Title: Pdilt Protein disulfide-isomerase-like protein of the testis in Mus musculus

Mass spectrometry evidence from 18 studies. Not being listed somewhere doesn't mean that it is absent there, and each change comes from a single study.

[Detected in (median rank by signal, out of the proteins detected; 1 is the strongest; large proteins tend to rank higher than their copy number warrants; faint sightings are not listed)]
* testis: rank 210 of 4400 (7 studies, 52 to 270)
* round spermatids: rank 230 of 5200 (1 study)
* small mesenteric artery: rank 130 of 1100 (1 study)
* sperm: rank 1400 of 4200 (3 studies, 1200 to 1900)
* hepatoma cells: rank 5300 of 8600 (1 study)

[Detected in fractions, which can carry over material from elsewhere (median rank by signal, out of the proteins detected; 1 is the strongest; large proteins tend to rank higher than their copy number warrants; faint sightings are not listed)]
* testis, 80S ribosomes: rank 120 of 1400 (1 study)
* gonadal white adipocytes, culture medium: rank 1500 of 6900 (1 study)

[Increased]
* Tmem232 knockout vs wild type — sperm from the cauda epididymis of 8-week-old male mice — 4.8-fold (n=3)

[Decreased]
* medium from Atg7 knockout adipocytes vs medium from wild type adipocytes, both on high-fat diet — medium conditioned for 24 h by gonadal white adipose tissue adipocytes from high-fat-diet-fed mice — 7.3-fold (n=4)
* 14-week-old vs 4-week-old females — paw skin (dermis and epidermis) of C57BL/6J mice — 1.9-fold (n=4)
* human aromatase overexpression (AROM+) vs wild type — testis of 11-month-old male mice — 3-fold (n=3)
* Mov10l1 conditional knockout vs littermate control — testes of adult mice — 7.2-fold (n=5)
* NHWD870 (4 mg/kg, 3 weeks) vs untreated — testis of six-week-old male C57 mice — 1.6-fold (n=3)